ZNF280B (Zinc finger protein 280B) in Homo sapiens

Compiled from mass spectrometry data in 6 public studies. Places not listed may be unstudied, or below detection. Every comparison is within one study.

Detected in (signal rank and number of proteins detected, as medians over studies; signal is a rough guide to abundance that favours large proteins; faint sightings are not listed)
  HCT116 cells | no. 4300 of 11000 (1 study)

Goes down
  day 2 vs day 0 of neuronal differentiation — H9 human embryonic stem cells differentiating into induced neurons by NGN2 induction — 1.4x (n=2)
  day 4 vs day 0 of neuronal differentiation — H9 human embryonic stem cells differentiating into induced neurons by NGN2 induction — 2.2x (n=2)
  day 6 vs day 0 of neuronal differentiation — H9 human embryonic stem cells differentiating into induced neurons by NGN2 induction — 2.2x (n=2)
  day 8 vs day 0 of neuronal differentiation — H9 human embryonic stem cells differentiating into induced neurons by NGN2 induction — 2.7x (n=2); this study has 2 more such comparisons

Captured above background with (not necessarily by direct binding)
  MAFG miniTurbo pull-down (DMSO) vs NLS-miniTurbo control — streptavidin pull-downs of biotinylated proteins from human HEK293T cells expressing miniTurbo fusions — quantified only in MAFG DMSO (n=2)
  TurboID-PML wild type vs TurboID alone — streptavidin pull-downs from human U2OS cell lines stably expressing TurboID constructs — quantified only in PML WT (n=3)
  TurboID-PML wild type vs TurboID alone, both with arsenic trioxide — streptavidin pull-downs from human U2OS cell lines stably expressing TurboID constructs — quantified only in PML WT ATO (n=3)
  TurboID-Δ133p53β pull-down vs TurboID alone — streptavidin pull-downs from human U2OS Flp-In T-REx cells expressing TurboID fusions, induced with tetracycline for 24 h — quantified only in Δ133p53β (n=3)

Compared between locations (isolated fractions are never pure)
  nucleus vs cytosol — human neural stem cells — 1.5x higher (n=4)